# MRF1 (Peptide chain release factor 1, mitochondrial) in Saccharomyces cerevisiae [P30775]

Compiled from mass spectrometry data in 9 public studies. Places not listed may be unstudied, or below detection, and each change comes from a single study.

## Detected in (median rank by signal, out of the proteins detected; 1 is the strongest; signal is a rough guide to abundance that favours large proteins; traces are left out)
  cultured cells	#2500 of 3900 (7 studies, 880 to 2800)

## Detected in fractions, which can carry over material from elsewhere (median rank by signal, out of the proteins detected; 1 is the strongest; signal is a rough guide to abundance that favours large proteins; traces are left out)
  cultured cells, 3,000 g pellet	#260 of 3900 (1 study)
  cultured cells, 1,000 g pellet	#410 of 3900 (1 study)
  cultured cells, mitochondria	#790 of 3500 (2 studies, 460 to 1100)
  cultured cells, 6,000 g pellet	#990 of 4000 (1 study)

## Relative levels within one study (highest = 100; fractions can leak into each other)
  fractions of cultured cells: 3,000 g pellet 100, 1,000 g pellet 54, 6,000 g pellet 16